Type III secretion apparatus protein, YscI/HrpB family (MXAN_2438), Myxococcus xanthus [Q1D9L5]

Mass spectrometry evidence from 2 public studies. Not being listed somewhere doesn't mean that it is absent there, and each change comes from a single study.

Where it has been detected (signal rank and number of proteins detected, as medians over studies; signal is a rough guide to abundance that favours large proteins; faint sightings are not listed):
cultured cells [rank 2000 of 4500 (2 studies, 1900 to 2200)]

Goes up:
ddiA deletion vs wild type — exponentially growing suspension cultures of Myxococcus xanthus DK1622 in CTT medium — 2.2× (n=4)

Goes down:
mitomycin C (5 h) vs untreated — exponentially growing suspension cultures of Myxococcus xanthus DK1622 in CTT medium — 1.6× (n=4)